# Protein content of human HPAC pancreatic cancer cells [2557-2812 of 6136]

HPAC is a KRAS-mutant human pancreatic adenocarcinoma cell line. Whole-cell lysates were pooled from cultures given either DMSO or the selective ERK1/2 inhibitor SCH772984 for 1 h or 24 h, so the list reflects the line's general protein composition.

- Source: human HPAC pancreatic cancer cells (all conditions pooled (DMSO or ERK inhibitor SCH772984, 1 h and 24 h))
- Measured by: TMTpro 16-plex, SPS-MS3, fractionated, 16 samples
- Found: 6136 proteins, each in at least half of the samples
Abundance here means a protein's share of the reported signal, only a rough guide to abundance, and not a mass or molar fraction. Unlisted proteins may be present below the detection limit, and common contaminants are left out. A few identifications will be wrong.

| Gene | Protein name | Amount (ppm) |
| --- | --- | --- |
| PARD6B | Partitioning defective 6 homolog beta | 46 |
| ERAL1 | GTPase Era, mitochondrial | 46 |
| GNA11 | Guanine nucleotide-binding protein subunit alpha-11 | 46 |
| SLC27A4 | Long-chain fatty acid transport protein 4 | 46 |
| MYCBP | c-Myc-binding protein | 46 |
| NDUFA11 | NADH dehydrogenase [ubiquinone] 1 alpha subcomplex subunit 11 | 46 |
| SSNA1 | Microtubule nucleation factor SSNA1 | 46 |
| STK38 | Serine/threonine-protein kinase 38 | 46 |
| PPFIA1 | Liprin-alpha-1 | 46 |
| RPRD2 | Regulation of nuclear pre-mRNA domain-containing protein 2 | 46 |
| GFM2 | Ribosome-releasing factor 2, mitochondrial | 46 |
| CCNK | Cyclin-K | 46 |
| PAPSS2 | Bifunctional 3'-phosphoadenosine 5'-phosphosulfate synthase 2 | 46 |
| CIAO1 | Probable cytosolic iron-sulfur protein assembly protein CIAO1 | 46 |
| ASH2L | Set1/Ash2 histone methyltransferase complex subunit ASH2 | 46 |
| KIF15 | Kinesin-like protein KIF15 | 45 |
| OXA1L | Mitochondrial inner membrane protein OXA1L | 45 |
| EDC3 | Enhancer of mRNA-decapping protein 3 | 45 |
| BROX | BRO1 domain-containing protein BROX | 45 |
| CIT | Citron Rho-interacting kinase | 45 |
| MICU2 | Calcium uptake protein 2, mitochondrial | 45 |
| GOLGA5 | Golgin subfamily A member 5 | 45 |
| COX7C | Cytochrome c oxidase subunit 7C, mitochondrial | 45 |
| RAB13 | Ras-related protein Rab-13 | 45 |
| POLR2L | DNA-directed RNA polymerases I, II, and III subunit RPABC5 | 45 |
| PELO | Protein pelota homolog | 45 |
| SNAP23 | Synaptosomal-associated protein 23 | 45 |
| CEP131 | Centrosomal protein of 131 kDa | 45 |
| IGFBP3 | Insulin-like growth factor-binding protein 3 | 45 |
| SURF2 | Surfeit locus protein 2 | 45 |
| ACTR10 | Actin-related protein 10 | 45 |
| TOM1L2 | TOM1-like protein 2 | 45 |
| LXN | Latexin | 45 |
| LBR | Delta(14)-sterol reductase LBR | 45 |
| KRI1 | Protein KRI1 homolog | 45 |
| EARS2 | Nondiscriminating glutamyl-tRNA synthetase EARS2, mitochondrial | 45 |
| TRIM47 | E3 ubiquitin-protein ligase TRIM47 | 45 |
| GCA | Grancalcin | 45 |
| LLGL1 | Lethal(2) giant larvae protein homolog 1 | 45 |
| LARP4 | La-related protein 4 | 45 |
| FN3KRP | Ketosamine-3-kinase | 45 |
| LSM14B | Protein LSM14 homolog B | 45 |
| SSR3 | Translocon-associated protein subunit gamma | 45 |
| DPM1 | Dolichol-phosphate mannosyltransferase subunit 1 | 45 |
| HERC5 | E3 ISG15--protein ligase HERC5 | 45 |
| ORC5 | Origin recognition complex subunit 5 | 45 |
| CRYBG2 | Beta/gamma crystallin domain-containing protein 2 | 45 |
| SSR4 | Translocon-associated protein subunit delta | 44 |
| CEP170B | Centrosomal protein of 170 kDa protein B | 44 |
| WDR44 | WD repeat-containing protein 44 | 44 |
| INTS13 | Integrator complex subunit 13 | 44 |
| METTL1 | tRNA (guanine-N(7)-)-methyltransferase | 44 |
| IRF2BPL | Probable E3 ubiquitin-protein ligase IRF2BPL | 44 |
| PPP2R5E | Serine/threonine-protein phosphatase 2A 56 kDa regulatory subunit epsilon isoform | 44 |
| HEBP2 | Heme-binding protein 2 | 44 |
| RBM33 | RNA-binding protein 33 | 44 |
| ARHGAP26 | Rho GTPase-activating protein 26 | 44 |
| PHF10 | PHD finger protein 10 | 44 |
| RPP30 | Ribonuclease P protein subunit p30 | 44 |
| FAM91A1 | Protein FAM91A1 | 44 |
| HYPK | Huntingtin-interacting protein K | 44 |
| CASP2 | Caspase-2 | 44 |
| RDH11 | Retinol dehydrogenase 11 | 44 |
| CTNNAL1 | Alpha-catulin | 44 |
| TACC1 | Transforming acidic coiled-coil-containing protein 1 | 44 |
| DYNLT1 | Dynein light chain Tctex-type 1 | 44 |
| SUMF2 | Inactive C-alpha-formylglycine-generating enzyme 2 | 44 |
| COIL | Coilin | 44 |
| MLH1 | DNA mismatch repair protein Mlh1 | 44 |
| RNMT | mRNA cap guanine-N(7) methyltransferase | 44 |
| ISYNA1 | Inositol-3-phosphate synthase 1 | 44 |
| CIAPIN1 | Anamorsin | 44 |
| PCF11 | Pre-mRNA cleavage complex 2 protein Pcf11 | 44 |
| GTPBP10 | GTP-binding protein 10 | 44 |
| MAP7D1 | MAP7 domain-containing protein 1 | 44 |
| THUMPD3 | tRNA (guanine(6)-N(2))-methyltransferase THUMP3 | 44 |
| MAGT1 | Dolichyl-diphosphooligosaccharide--protein glycosyltransferase subunit MAGT1 | 44 |
| PRPSAP1 | Phosphoribosyl pyrophosphate synthase-associated protein 1 | 44 |
| MRRF | Ribosome-recycling factor, mitochondrial | 44 |
| VPS16 | Vacuolar protein sorting-associated protein 16 homolog | 44 |
| PPP4C | Serine/threonine-protein phosphatase 4 catalytic subunit | 44 |
| TNRC6B | Trinucleotide repeat-containing gene 6B protein | 43 |
| YTHDF3 | YTH domain-containing family protein 3 | 43 |
| BCL9L | B-cell CLL/lymphoma 9-like protein | 43 |
| ACOT1/ACOT2 | Acyl-coenzyme A thioesterase 1 | 43 |
| TMEM181 | Transmembrane protein 181 | 43 |
| USP48 | Ubiquitin carboxyl-terminal hydrolase 48 | 43 |
| CIB1 | Calcium and integrin-binding protein 1 | 43 |
| C6orf132 | Uncharacterized protein C6orf132 | 43 |
| PHF5A | PHD finger-like domain-containing protein 5A | 43 |
| FAM50A | Protein FAM50A | 43 |
| MRPL19 | Large ribosomal subunit protein bL19m | 43 |
| GIPC1 | PDZ domain-containing protein GIPC1 | 43 |
| UQCRQ | Cytochrome b-c1 complex subunit 8 | 43 |
| FANCD2 | Fanconi anemia group D2 protein | 43 |
| IFT25 | Intraflagellar transport protein 25 homolog | 43 |
| TNS4 | Tensin-4 | 43 |
| FAM98A | Protein FAM98A | 43 |
| CNOT2 | CCR4-NOT transcription complex subunit 2 | 43 |
| PDCD4 | Programmed cell death protein 4 | 43 |
| TATDN1 | Deoxyribonuclease TATDN1 | 43 |
| SHMT1 | Serine hydroxymethyltransferase, cytosolic | 43 |
| LMF2 | Lipase maturation factor 2 | 43 |
| ITPK1 | Inositol-tetrakisphosphate 1-kinase | 43 |
| EED | Polycomb protein EED | 43 |
| CCDC186 | Coiled-coil domain-containing protein 186 | 43 |
| CHMP1A | Charged multivesicular body protein 1a | 43 |
| MGME1 | Mitochondrial genome maintenance exonuclease 1 | 43 |
| MED1 | Mediator of RNA polymerase II transcription subunit 1 | 43 |
| STAT2 | Signal transducer and activator of transcription 2 | 42 |
| BPTF | Nucleosome-remodeling factor subunit BPTF | 42 |
| ATPAF1 | ATP synthase mitochondrial F1 complex assembly factor 1 | 42 |
| SURF6 | Surfeit locus protein 6 | 42 |
| TACC2 | Transforming acidic coiled-coil-containing protein 2 | 42 |
| NUBP2 | Cytosolic Fe-S cluster assembly factor NUBP2 | 42 |
| ARIH1 | E3 ubiquitin-protein ligase ARIH1 | 42 |
| TRIM23 | E3 ubiquitin-protein ligase TRIM23 | 42 |
| SSH3 | Protein phosphatase Slingshot homolog 3 | 42 |
| FBXW11 | F-box/WD repeat-containing protein 11 | 42 |
| SREK1 | Splicing regulatory glutamine/lysine-rich protein 1 | 42 |
| TNFAIP2 | Tumor necrosis factor alpha-induced protein 2 | 42 |
| COA3 | Cytochrome c oxidase assembly factor 3 homolog, mitochondrial | 42 |
| CTNNBL1 | Beta-catenin-like protein 1 | 42 |
| VTA1 | Vacuolar protein sorting-associated protein VTA1 homolog | 42 |
| SCAF8 | SR-related and CTD-associated factor 8 | 42 |
| STX7 | Syntaxin-7 | 42 |
| GINS2 | DNA replication complex GINS protein PSF2 | 42 |
| LSM4 | U6 snRNA-associated Sm-like protein LSm4 | 42 |
| HECTD1 | E3 ubiquitin-protein ligase HECTD1 | 42 |
| KDM2A | Lysine-specific demethylase 2A | 42 |
| SNRPG/SNRPGP15 | Small nuclear ribonucleoprotein G | 42 |
| PDCL3 | Phosducin-like protein 3 | 42 |
| GOPC | Golgi-associated PDZ and coiled-coil motif-containing protein | 42 |
| PLOD3 | Multifunctional procollagen lysine hydroxylase and glycosyltransferase LH3 | 42 |
| PALM2AKAP2 | PALM2-AKAP2 fusion protein | 42 |
| PRRC2B | Protein PRRC2B | 41 |
| TMED7 | Transmembrane emp24 domain-containing protein 7 | 41 |
| UBXN7 | UBX domain-containing protein 7 | 41 |
| NOM1 | Nucleolar MIF4G domain-containing protein 1 | 41 |
| TFB2M | Dimethyladenosine transferase 2, mitochondrial | 41 |
| ENSA | Alpha-endosulfine | 41 |
| KYAT3 | Kynurenine--oxoglutarate transaminase 3 | 41 |
| HMMR | Hyaluronan mediated motility receptor | 41 |
| NUDT2 | Bis(5'-nucleosyl)-tetraphosphatase [asymmetrical] | 41 |
| NUP35 | Nucleoporin NUP35 | 41 |
| UROD | Uroporphyrinogen decarboxylase | 41 |
| PBXIP1 | Pre-B-cell leukemia transcription factor-interacting protein 1 | 41 |
| TRAPPC3 | Trafficking protein particle complex subunit 3 | 41 |
| LACTB | Serine beta-lactamase-like protein LACTB, mitochondrial | 41 |
| ANO10 | Anoctamin-10 | 41 |
| MRPS34 | Small ribosomal subunit protein mS34 | 41 |
| IGBP1 | Immunoglobulin-binding protein 1 | 41 |
| TERF2IP | Telomeric repeat-binding factor 2-interacting protein 1 | 41 |
| MAGI1 | Membrane-associated guanylate kinase, WW and PDZ domain-containing protein 1 | 41 |
| FKBP2 | Peptidyl-prolyl cis-trans isomerase FKBP2 | 41 |
| CHEK1 | Serine/threonine-protein kinase Chk1 | 41 |
| ATP9A | Probable phospholipid-transporting ATPase IIA | 41 |
| WDR5 | WD repeat-containing protein 5 | 41 |
| GEMIN4 | Gem-associated protein 4 | 41 |
| MDC1 | Mediator of DNA damage checkpoint protein 1 | 41 |
| AAR2 | Protein AAR2 homolog | 41 |
| URB1 | Nucleolar pre-ribosomal-associated protein 1 | 41 |
| TBK1 | Serine/threonine-protein kinase TBK1 | 41 |
| GTF3C3 | General transcription factor 3C polypeptide 3 | 41 |
| ANO6 | Anoctamin-6 | 41 |
| AARS2 | Alanine--tRNA ligase, mitochondrial | 41 |
| APPL1 | DCC-interacting protein 13-alpha | 41 |
| CGAS | Cyclic GMP-AMP synthase | 41 |
| TUBGCP2 | Gamma-tubulin complex component 2 | 41 |
| PAK1 | Serine/threonine-protein kinase PAK 1 | 41 |
| ARID4B | AT-rich interactive domain-containing protein 4B | 41 |
| MYO9B | Unconventional myosin-IXb | 41 |
| IKBKB | Inhibitor of nuclear factor kappa-B kinase subunit beta | 41 |
| SCFD2 | Sec1 family domain-containing protein 2 | 41 |
| MIER1 | Mesoderm induction early response protein 1 | 40 |
| PRPF38B | Pre-mRNA-splicing factor 38B | 40 |
| NCOA4 | Nuclear receptor coactivator 4 | 40 |
| SORL1 | Sortilin-related receptor | 40 |
| CNPY3 | Protein canopy homolog 3 | 40 |
| L2HGDH | L-2-hydroxyglutarate dehydrogenase, mitochondrial | 40 |
| CHP1 | Calcineurin B homologous protein 1 | 40 |
| TTC4 | Tetratricopeptide repeat protein 4 | 40 |
| DDX10 | Probable ATP-dependent RNA helicase DDX10 | 40 |
| GPX8 | Probable glutathione peroxidase 8 | 40 |
| LIG3 | DNA ligase 3 | 40 |
| ENAH | Protein enabled homolog | 40 |
| LDLR | Low-density lipoprotein receptor | 40 |
| VPS53 | Vacuolar protein sorting-associated protein 53 homolog | 40 |
| NBN | Nibrin | 40 |
| RPTOR | Regulatory-associated protein of mTOR | 40 |
| WDR46 | WD repeat-containing protein 46 | 40 |
| TASOR | Protein TASOR | 40 |
| HPDL | 4-hydroxyphenylpyruvate dioxygenase-like protein | 40 |
| VANGL1 | Vang-like protein 1 | 40 |
| CHD8 | Chromodomain-helicase-DNA-binding protein 8 | 40 |
| NOP16 | Nucleolar protein 16 | 40 |
| NR3C1 | Glucocorticoid receptor | 40 |
| AGO1 | Protein argonaute-1 | 40 |
| DDX51 | ATP-dependent RNA helicase DDX51 | 40 |
| PHC2 | Polyhomeotic-like protein 2 | 40 |
| PDSS2 | All trans-polyprenyl-diphosphate synthase PDSS2 | 40 |
| MRPS18B | Small ribosomal subunit protein mS40 | 40 |
| PLBD1 | Phospholipase B-like 1 | 40 |
| MORC2 | ATPase MORC2 | 40 |
| CSNK1D | Casein kinase I isoform delta | 40 |
| CASP6 | Caspase-6 | 40 |
| RAVER1 | Ribonucleoprotein PTB-binding 1 | 40 |
| PYCR1 | Pyrroline-5-carboxylate reductase 1, mitochondrial | 40 |
| RBM6 | RNA-binding protein 6 | 40 |
| ARHGAP32 | Rho GTPase-activating protein 32 | 40 |
| NCOR1 | Nuclear receptor corepressor 1 | 40 |
| SEL1L | Protein sel-1 homolog 1 | 40 |
| STRBP | Spermatid perinuclear RNA-binding protein | 40 |
| DBR1 | Lariat debranching enzyme | 40 |
| AARSD1 | Alanyl-tRNA editing protein Aarsd1 | 40 |
| FAH | Fumarylacetoacetase | 40 |
| RTF2 | Replication termination factor 2 | 39 |
| FUCA2 | Plasma alpha-L-fucosidase | 39 |
| ATP6V1G1 | V-type proton ATPase subunit G 1 | 39 |
| ACSS1 | Acetyl-coenzyme A synthetase 2-like, mitochondrial | 39 |
| STX18 | Syntaxin-18 | 39 |
| UQCC2 | Ubiquinol-cytochrome c reductase complex assembly factor 2 | 39 |
| GOLPH3 | Golgi phosphoprotein 3 | 39 |
| CTBP2 | C-terminal-binding protein 2 | 39 |
| ARHGAP27 | Rho GTPase-activating protein 27 | 39 |
| PEA15 | Astrocytic phosphoprotein PEA-15 | 39 |
| GGA1 | ADP-ribosylation factor-binding protein GGA1 | 39 |
| PTPRK | Receptor-type tyrosine-protein phosphatase kappa | 39 |
| GAN | Gigaxonin | 39 |
| FYCO1 | FYVE and coiled-coil domain-containing protein 1 | 39 |
| ABHD14B | Putative protein-lysine deacylase ABHD14B | 39 |
| NOP10 | H/ACA ribonucleoprotein complex subunit 3 | 39 |
| CDC20 | Cell division cycle protein 20 homolog | 39 |
| CCDC88A | Girdin | 39 |
| AKT1S1 | Proline-rich AKT1 substrate 1 | 39 |
| RIC8A | Chaperone Ric-8A | 39 |
| SNRPC | U1 small nuclear ribonucleoprotein C | 39 |
| SPAG1 | Sperm-associated antigen 1 | 39 |
| PIN4 | Peptidyl-prolyl cis-trans isomerase NIMA-interacting 4 | 39 |
| NEMF | Ribosome quality control complex subunit NEMF | 39 |
| POLDIP2 | Polymerase delta-interacting protein 2 | 39 |
| SPINT2 | Kunitz-type protease inhibitor 2 | 39 |
| MRPS11 | Small ribosomal subunit protein uS11m | 39 |
| CEP350 | Centrosome-associated protein 350 | 39 |
| NEDD8 | Ubiquitin-like protein NEDD8 | 39 |
| RECQL4 | ATP-dependent DNA helicase Q4 | 39 |
| CAV2 | Caveolin-2 | 39 |
| PI4KA | Phosphatidylinositol 4-kinase alpha | 39 |
| PURB | Transcriptional regulator protein Pur-beta | 39 |
| CCDC86 | Coiled-coil domain-containing protein 86 | 39 |
| SMAD3 | Mothers against decapentaplegic homolog 3 | 39 |
| TMTC3 | Protein O-mannosyl-transferase TMTC3 | 39 |
| RALGAPB | Ral GTPase-activating protein subunit beta | 39 |
| PLEKHF2 | Pleckstrin homology domain-containing family F member 2 | 39 |
| GSDMD | Gasdermin-D | 39 |
| GHITM | Growth hormone-inducible transmembrane protein | 39 |